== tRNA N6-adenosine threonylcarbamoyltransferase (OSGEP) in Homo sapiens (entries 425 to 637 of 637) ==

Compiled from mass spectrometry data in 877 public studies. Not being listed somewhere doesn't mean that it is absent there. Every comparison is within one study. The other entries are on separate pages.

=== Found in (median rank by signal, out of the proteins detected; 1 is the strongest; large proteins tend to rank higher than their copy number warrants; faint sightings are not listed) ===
- HGEK-16 gingival keratinocytes (Homo sapiens with Aggregatibacter aphrophilus) | no. 2300 of 3300 (1 study)
- osteoblasts | no. 3400 of 7100 (1 study)
- prefrontal cortex | no. 3700 of 8500 (1 study)
- A375 cells | no. 3200 of 6200 (7 studies, 2800 to 4600)
- urothelial tumoroids | no. 2500 of 3800 (1 study)
- brain organoids (Homo sapiens with Oropouche virus) | no. 2900 of 5200 (1 study)
- 3D bone model | no. 2300 of 3300 (1 study)
- bladder cancer cell lines | no. 2800 of 4900 (1 study)
- skin organoid epidermis | no. 3400 of 7100 (1 study)
- ovarian carcinoma | no. 2700 of 4400 (1 study)
- OE33 cells | no. 3000 of 5500 (1 study)
- BJ-5ta cells | no. 3200 of 6400 (1 study)
- NCI-H292 cells | no. 3100 of 6000 (1 study)
- SiHa cells (Homo sapiens with Human papillomavirus type 16) | no. 2500 of 3900 (1 study)
- A549 cells (Homo sapiens with Severe acute respiratory syndrome coronavirus 2) | no. 3100 of 6000 (2 studies, 3000 to 3200)
- iPSC-derived neural cells | no. 3700 of 8300 (1 study)
- hippocampus | no. 3000 of 5300 (1 study)
- heart | no. 2700 of 4300 (2 studies)
- NB4 cells | no. 3200 of 6000 (1 study)
- hTERT RPE-1 cells | no. 3600 of 7800 (2 studies, 3100 to 4100)
- GP2d cells | no. 3200 of 6200 (1 study)
- perirhinal cortex | no. 2900 of 4900 (1 study)
- BeWo b30 cells | no. 2600 of 4000 (1 study)
- PNT1A cells | no. 3000 of 5300 (1 study)
- lung microvascular endothelial cells | no. 2800 of 4600 (1 study)
- LGG275 astrocytoma cells | no. 3000 of 5300 (1 study)
- ChiPS4 cells | no. 2600 of 3900 (1 study)
- embryonic stem cells | no. 3500 of 7200 (5 studies, 2700 to 3900)
- coronary artery endothelial cells | no. 2900 of 4800 (1 study)
- LM2 cells | no. 3600 of 7400 (1 study)
- stem cell-derived cerebral organoids | no. 3100 of 5600 (1 study)
- ERα-CALUX cells | no. 2900 of 4700 (1 study)
- QBI-293 cells | no. 3500 of 7000 (1 study)
- entorhinal cortex | no. 2900 of 4800 (1 study)
- MIA PaCa-2 cells | no. 3500 of 6800 (5 studies, 2900 to 3900)
- keratinocytes | no. 2700 of 4300 (3 studies, 2600 to 2900)
- colon mucosa | no. 2800 of 4600 (2 studies, 2700 to 3000)
- Huh7 cells (Homo sapiens with SARS coronavirus) | no. 3400 of 6500 (1 study)
- MelJuSo cells | no. 3500 of 6700 (1 study)
- glioma stem cells | no. 3900 of 8500 (2 studies, 2300 to 5500)
- breast | no. 3400 of 6600 (2 studies, 3400 to 3500)
- temporal cortex | no. 2800 of 4300 (1 study)
- HPAC cells | no. 3300 of 6100 (1 study)
- meibomian gland carcinoma cells | no. 2600 of 3800 (1 study)
- urinary bladder | no. 2900 of 4600 (1 study)
- substantia nigra | no. 3100 of 5200 (1 study)
- HEK293T cells (Homo sapiens with Severe acute respiratory syndrome coronavirus 2) | no. 3100 of 5200 (1 study)
- stem cell-derived cardiomyocyte aggregates | no. 2700 of 4000 (1 study)
- RCC4 cells | no. 3400 of 6300 (1 study)
- esophagus | no. 3300 of 5900 (2 studies, 3000 to 3700)
- differentiated neural progenitor cells | no. 3400 of 5900 (1 study)
- HCT116 cells | no. 3600 of 7000 (14 studies, middle half 2700 to 4100)
- right atrium | no. 3100 of 5200 (1 study)
- MCF7 and T47D cells | no. 3800 of 7400 (1 study)
- RPE-1 cells | no. 3000 of 4600 (1 study)
- Burkitt lymphoma tumor | no. 3100 of 4900 (1 study)
- umbilical vein endothelial cells | no. 3400 of 5900 (3 studies, 3100 to 3900)
- colon | no. 3400 of 5600 (2 studies, 2800 to 3900)
- dental pulp stem cells | no. 3000 of 4400 (1 study)
- Flp-In T-REx 293 cells | no. 4100 of 8300 (1 study)
- U-87 MG cells | no. 4000 of 7900 (2 studies, 3300 to 4700)
- OV81.2 cells | no. 3800 of 7200 (1 study)
- iPSC-derived neuronal cells | no. 3900 of 7600 (1 study)
- GAMG cells | no. 3800 of 7000 (2 studies, 3000 to 4500)
- CA1 region of hippocampus | no. 3300 of 5300 (1 study)
- SNU-423 cells | no. 3700 of 6600 (1 study)
- colorectal cancer organoids | no. 3600 of 6300 (2 studies, 3500 to 3700)
- N/TERT keratinocytes | no. 3100 of 4700 (1 study)
- myotubes | no. 3200 of 4800 (1 study)
- kidney tubular epithelial cells | no. 4400 of 9200 (1 study)
- 143B cells | no. 3100 of 4500 (1 study)
- KYSE-270 cells | no. 4200 of 8300 (1 study)
- gastric cancer cell lines | no. 4000 of 7500 (1 study)
- BT-20 cells | no. 3600 of 6000 (2 studies, 2100 to 5100)
- HFF-1 cells (Homo sapiens with Human betaherpesvirus 5) | no. 3300 of 5100 (1 study)
- Huh7 cells (Homo sapiens with Severe acute respiratory syndrome coronavirus 2) | no. 4000 of 7600 (1 study)
- IMR-90 cells | no. 4000 of 7500 (1 study)
- synovial membrane | no. 3900 of 7000 (1 study)
- low-grade serous ovarian carcinoma cell lines | no. 3400 of 5500 (1 study)
- skull | no. 3300 of 5100 (1 study)
- VL-17A cells | no. 3700 of 6100 (1 study)
- pancreatic stroma | no. 3400 of 5300 (1 study)
- vertebra | no. 3500 of 5700 (1 study)
- aortic smooth muscle cells | no. 3400 of 5300 (1 study)
- SK-MEL-239 cells | no. 3200 of 4700 (1 study)
- dermal lymphatic endothelial cells | no. 3200 of 4600 (1 study)
- A-498 cells | no. 4100 of 7400 (1 study)
- Hep3B2.1-7 cells | no. 3900 of 6600 (1 study)
- pelvis | no. 3500 of 5400 (1 study)
- iPSC-derived retinal pigment epithelium | no. 4200 of 7600 (1 study)
- SU.86.86 cells | no. 4300 of 7900 (1 study)
- NCI-H929 cells | no. 4500 of 8500 (1 study)
- iPSC-derived myoblasts | no. 3700 of 5700 (1 study)
- dentate gyrus | no. 3400 of 4900 (1 study)
- Huh7 cells (Homo sapiens with MERS coronavirus) | no. 4000 of 6900 (1 study)
- BE(2)-C cells | no. 4200 of 7400 (1 study)
- HPNE cells | no. 3400 of 4900 (1 study)
- HaCaT cells (Homo sapiens with Human alphaherpesvirus 1) | no. 3700 of 5800 (1 study)
- JJN-3 cells | no. 4500 of 8400 (1 study)
- H4 cells | no. 3500 of 5100 (1 study)
- fibroblasts (Homo sapiens with human cytomegalovirus) | no. 4100 of 6600 (1 study)
- mesangial cells | no. 4200 of 6800 (1 study)
- liver spheroids | no. 3900 of 5900 (1 study)
- colon goblet cells | no. 4200 of 6800 (1 study)
- urothelial cells | no. 4400 of 7500 (1 study)
- iPSC-derived astrocytes (Homo sapiens with JC polyomavirus) | no. 4500 of 7600 (1 study)
- A375R cells | no. 3900 of 5600 (1 study)
- fibroblasts (Homo sapiens with Murine respirovirus) | no. 4400 of 7300 (1 study)
- HFFF-TERT fibroblasts | no. 4300 of 6900 (2 studies, 3700 to 5000)
- pleura | no. 3900 of 5500 (1 study)
- ARPE-19 cells | no. 4200 of 6600 (2 studies, 3000 to 5500)
- HFFF-TERT fibroblasts (Homo sapiens with Vaccinia virus) | no. 4400 of 6900 (2 studies, 3800 to 5000)
- urothelial cells (Homo sapiens with BK polyomavirus) | no. 4600 of 7500 (1 study)
- cultured adipocytes | no. 4200 of 6000 (1 study)
- renal proximal tubular epithelial cells | no. 4700 of 7500 (1 study)
- foreskin fibroblasts | no. 4700 of 7200 (1 study)
- renal proximal tubular epithelial cells (Homo sapiens with BK polyomavirus) | no. 4800 of 7500 (1 study)
- intestinal organoid monolayers (Homo sapiens with microbial community) | no. 4400 of 6300 (1 study)
- cultured breast cell line | no. 4600 of 6900 (1 study)
- D283 Med cells | no. 6100 of 9600 (1 study)

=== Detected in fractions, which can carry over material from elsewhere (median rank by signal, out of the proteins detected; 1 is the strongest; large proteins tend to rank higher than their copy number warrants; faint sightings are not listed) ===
- Jurkat cells, extracellular vesicles | no. 610 of 3600 (1 study)
- LNCaP cells, extracellular vesicles | no. 1000 of 3800 (1 study)
- HEK293F cells, cytoplasm | no. 1600 of 5700 (1 study)
- LS1034 cells, culture medium | no. 1700 of 5700 (1 study)

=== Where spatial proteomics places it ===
- cytosol | U2OS cells, Flp-In 293 cells, SGBS adipocytes, SGBS preadipocytes, iPSC-CMs, CFBE41o- cells, A549 cells

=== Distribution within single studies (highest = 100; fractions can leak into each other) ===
- Mono-Mac-6 cells 100, MM6 cells 94, MV4-11 cells 86, UT-7 cells 82, down to NB4 cells 34
- SH-4 cells 100, RPMI-7951 cells 74, SK-MEL-1 cells 66, SK-MEL-3 cells 62, down to G-361 cells 47
- PEER cells 100, Kasumi-10 cells 91, MOLT-14 cells 90, COG-LL-394h cells 87, down to COG-LL-356h cells 47
- TT cells 100, COR-L24 cells 82, KYSE-270 cells 48, SU.86.86 cells 48
- Jurkat cells 100, HEK293T cells 67, SK-N-AS cells 44, CAL-33 cells 34
- HEK293T cells 100, U2OS cells 92, HCT116 cells 49, RPE1 cells 45
- HuH-1 cells 100, HLF cells 87, HLE cells 82, HepG2 cells 67, down to Hep3B cells 40
- NCI-H2030 cells 100, NCI-H1975 cells 65, K562 cells 64, Jurkat cells 57, down to A431 cells 18
- HuH-1 cells 100, HLF cells 86, HLE cells 81, PH5CM-LTb1 cells 71, down to Hep3B cells 40
- NCI-H1975 cells culture medium 100, NCI-H23 cells culture medium 78, NCI-H1437 cells culture medium 50
- fractions of neural stem cells: cytosol 100, whole 85, nucleus 26
- BT-549 cells 100, MDA-MB-231 cells 89, MCF10A cells 43

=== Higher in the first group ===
- triple-negative breast tumor vs matched adjacent non-tumor tissue — surgically resected breast tissue from patients with triple-negative breast cancer — 1.8x (n=9)
- BT-549 triple-negative breast cancer cells vs non-tumorigenic MCF-10A cells — human BT-549 breast cancer cells vs human MCF-10A breast epithelial cells — 2.4x (n=9)
- SARS-CoV-2 infection (24 h) vs mock — human Calu-3 cells — 1.5x (n=3)
- hESC-macrophage engraftment vs no macrophages, day 3 — engineered cardiac microtissues from human embryonic stem cell-derived cardiomyocytes and fibroblasts — 1.7x (n=7)
- 30 days of differentiation vs undifferentiated stem cells — human neocortex-derived neuroepithelial stem cell cultures — 4x (n=3)
- 60 days of differentiation vs undifferentiated stem cells — human neocortex-derived neuroepithelial stem cell cultures — 4.6x (n=3)
- 90 days of differentiation vs undifferentiated stem cells — human neocortex-derived neuroepithelial stem cell cultures — 3.5x (n=3)
- 120 days of differentiation vs undifferentiated stem cells — human neocortex-derived neuroepithelial stem cell cultures — 3.8x (n=2)
- Tim8b knockout vs wild type, both untreated — human HEK293 cells — 1.6x (n=3)
- cysteine-free medium vs complete medium (24 h) — human HEK293T cells — 1.5x (n=4)
- HNF4A DNA-binding domain deletion vs wild type, at day 9 — hepatic progenitor cells (day 9 of differentiation) derived from human embryonic stem cells — 1.6x (n=4)
- iPSC 201B7 vs parental dermal fibroblasts — human induced pluripotent stem cells 201B7 vs human dermal fibroblasts HDF1388 in culture — 1.7x (n=3)
- differentiation day 3 (72 h) vs proliferating myoblasts (day -1) — immortalized human KM155C25 skeletal muscle satellite cells — 1.3x (n=3)
- differentiation day 4 (96 h) vs proliferating myoblasts (day -1) — immortalized human KM155C25 skeletal muscle satellite cells — 1.4x (n=3)
- cisplatin-resistant vs cisplatin-sensitive — human MDA-MB-231 triple-negative breast cancer cells — 1.7x (n=3)
- MDA-MB-231 triple-negative breast cancer cells vs non-tumorigenic MCF-10A cells — human MDA-MB-231 breast cancer cells vs human MCF-10A breast epithelial cells — 2.1x (n=9)
- formalin-fixed paraffin-embedded vs fresh frozen preservation — WHO grade I meningioma tumour tissue from patients — 1.8x (n=8)
- CAF-induced MDSC vs immature dendritic cells — monocyte-derived myeloid cells from healthy human blood donors — 1.5x (n=3)
- 500 nM brequinar (7 days) vs DMSO — human PaTu-8902 pancreatic cancer cells — 1.4x (n=3)
- 5 uM brequinar (7 days) vs DMSO — human PaTu-8902 pancreatic cancer cells — 2.9x (n=3)
- retinoic acid (7 days) vs vehicle — human SH-SY5Y neuroblastoma cells — quantified only in RA 7 d (n=3)
- early-onset Alzheimer's disease vs age-matched cognitively unimpaired younger controls — post-mortem middle temporal lobe grey matter from human donors — 1.9x (n=11)
- H2O2 (20 min) vs untreated — chromatin fraction of human U2OS cells — 1.6x (n=4)

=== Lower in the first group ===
- EBV infection (2 days) vs uninfected — primary B cells isolated from human peripheral blood and cultured — 1.6x (n=3)
- EBV infection (4 days) vs uninfected — primary B cells isolated from human peripheral blood and cultured — 1.8x (n=3)
- EBV infection (7 days) vs uninfected — primary B cells isolated from human peripheral blood and cultured — 1.6x (n=3)
- EBV infection (14 days) vs uninfected — primary B cells isolated from human peripheral blood and cultured — 1.9x (n=3)
- EBV infection (28 days) vs uninfected — primary B cells isolated from human peripheral blood and cultured — 2.2x (n=3)
- 24 h after induction vs uninduced, both DMSO vehicle — chromatin fraction of human BLaER1 cells — 1.7x (n=3)
- 3D culture vs 2D culture — human C3A hepatocellular carcinoma cells — 1.6x (n=3)
- cortical organoids (IDMA medium) vs undifferentiated iPSCs — 10-week cortical organoids differentiated from human induced pluripotent stem cells vs human induced pluripotent stem cells (UCLiOO017-A-1 line) — 2x (n=3)
- STM METTL3 inhibitor vs DMSO — cultured human cells — 1.3x (n=4)
- 40 µM berberine vs DMSO control — human HCT116 colon cancer cells — quantified only in control (n=3, technical repeats)
- HA-tagged Orf9b expression vs mock, in TOM70 knockdown cells — human HEK293 cells grown on galactose medium — quantified only in KD mock (n=4)
- Torin2 (24 h) vs DMSO — human HMC3 microglial cells — 1.6x (n=3)
- 9 days of differentiation vs undifferentiated iPSCs — human iPSC-derived NGN2-induced glial-free excitatory neurons (igNeurons) differentiated from iPSCs — 1.5x (n=3)
- day 40 neurons vs undifferentiated iPSCs — human iPSC-derived NGN2-induced glial-free excitatory neurons (igNeurons) differentiated from iPSCs — 1.7x (n=3)
- day 7 of neuronal differentiation vs undifferentiated iPSCs — human KOLF2.1J iPSCs differentiated into neurons in culture — 1.9x (n=5)
- day 5 vs day 0 of doxycycline-induced NGN3 differentiation — human NGN3-inducible iPSC-derived neurons (NGN3m line) differentiated in culture — quantified only in Day 0 (n=3)
- day 5 vs day 3 of doxycycline-induced NGN3 differentiation — human NGN3-inducible iPSC-derived neurons (NGN3m line) differentiated in culture — quantified only in Day 3 (n=3)
- day 9 of differentiation vs day 0 iPSCs — human Ff-I01 iPSCs differentiated into hepatocyte-like cells in 2D culture — 1.5x (n=3)
- day 11 of differentiation vs day 0 iPSCs — human Ff-I01 iPSCs differentiated into hepatocyte-like cells in 2D culture — 1.9x (n=3)
- day 13 of differentiation vs day 0 iPSCs — human Ff-I01 iPSCs differentiated into hepatocyte-like cells in 2D culture — 2.4x (n=3)
- day 17 of differentiation vs day 0 iPSCs — human Ff-I01 iPSCs differentiated into hepatocyte-like cells in 2D culture — 2.2x (n=2)
- day 21 of differentiation vs day 0 iPSCs — human Ff-I01 iPSCs differentiated into hepatocyte-like cells in 2D culture — 1.8x (n=3)
- chronic BRAF-inhibitor resistant vs parental, both DMSO-treated — human K029A melanoma cells — 1.5x (n=3)
- day 15 of differentiation vs day 0, wild type — human LUHMES cells differentiated towards neurons in culture — 1.5x (n=3)
- FGF2 (24 h) vs control — human MCF-7 breast cancer cells — 1.6x (n=3)
- signet ring carcinoma cells vs non-cancerous epithelial cells — laser-microdissected cells from formalin-fixed prostate tissue of a patient with signet ring cell carcinoma — 2.1x (n=3)
- day 8 vs day 0 of neuronal induction, 3D culture — human ReNcell neural stem cells differentiated into neurons — 1.3x (n=2)
- day 18 vs day 0 of neuronal induction, 3D culture — human ReNcell neural stem cells differentiated into neurons — 1.5x (n=2)

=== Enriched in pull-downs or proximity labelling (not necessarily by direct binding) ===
- ADAR1 p110 EAA mutant bait vs GFP control bait, no interferon — tagged-bait pull-downs from human Flp-In T-REx 293 cells — quantified only in p110 EAA untreated (n=3)
- ADAR1 p150 EAA mutant bait vs GFP control bait, no interferon — tagged-bait pull-downs from human Flp-In T-REx 293 cells — quantified only in p150 EAA untreated (n=3)
- ADAR1 p110 EAA mutant bait vs GFP control bait, interferon treated — tagged-bait pull-downs from human Flp-In T-REx 293 cells — quantified only in p110 EAA IFN (n=3)
- ADAR1 p150 EAA mutant bait vs GFP control bait, interferon treated — tagged-bait pull-downs from human Flp-In T-REx 293 cells — quantified only in p150 EAA IFN (n=3)
- FAME immunoprecipitation vs negative control immunoprecipitation — immunoprecipitates from human HEK293 cells expressing mouse FAME — 3x (n=6)
- eGFP-FAN1 pull-down vs parental cells without GFP-FAN1 — GFP-Trap pull-downs from nuclear-enriched extracts of human HEK293 Flp-In T-REx cells — 2.6x (n=4)
- NUDT5 Y74F-3xFlag pull-down vs untagged control pull-down — anti-FLAG pull-downs from human HEK293T cells — 2.3x (n=3, technical repeats)
- Flag-UBL3 pull-down vs Flag empty vector — anti-FLAG pull-downs from human MDA-MB-231 cells — quantified only in Flag-UBL3 (n=3)
- anti-SUMO2/3 IP vs control IgG IP, in SENP3 knockout cells — immunoprecipitates from human U2OS cells — 2.2x (n=3)

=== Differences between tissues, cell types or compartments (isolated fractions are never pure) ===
- late vs early endosomes, infected without amphotericin B — Homo sapiens A549 cells — 2.6x higher (n=3)
- density fraction 4 (endo-lysosomal-enriched EVs) vs fraction 1 (plasma membrane-enriched EVs) — extracellular vesicles isolated by density gradient from postmortem brain tissue of individuals with Alzheimer's disease — 1.8x lower (n=8)
- density fraction 8 vs fraction 1 — extracellular vesicles isolated by density gradient from postmortem brain tissue of individuals with Alzheimer's disease — 4.6x lower (n=5)
- nucleus vs cytosol, resting cells — Homo sapiens CD4+ T cells — 2.6x lower (n=3)
- membrane/organelle fraction vs cytosol, resting cells — Homo sapiens CD4+ T cells — 2.4x lower (n=3)
- isolated cerebral vessels vs bulk cortical tissue — cortical brain tissue of healthy adult humans — 3.4x lower (n=4)
- HCT116 vs HCT15 cells, both with BSA vehicle — Homo sapiens — 2x lower (n=6)
- nuclear fraction vs cytoplasmic fraction — Homo sapiens HEK293F cells — 2.2x lower (n=4)
- hepatic stellate cells vs hepatocytes — Homo sapiens — 3.4x higher (n=3)
- hiPS cells vs HEK293 cells, both carrying inducible KRAB-dCas9 — Homo sapiens — 2.5x lower (n=3)
- 100,000 g pellet vs 10,000 g pellet — extracellular vesicles from conditioned medium of human Jurkat cells — 1.6x lower (n=3)
- liver sinusoidal endothelial cells vs hepatocytes — Homo sapiens — 3.1x higher (n=3)
- MoVes vs small EVs — extracellular vesicles from human MDA-MB-231 breast cancer cells — 1.8x lower (n=3)
- monocytes vs CD8+ T cells — Homo sapiens — 1.6x lower (n=4)
- nucleus vs whole cell input — human neural stem cells — 2.7x lower (n=4)
- nucleus vs cytosol — human neural stem cells — 3.4x lower (n=4)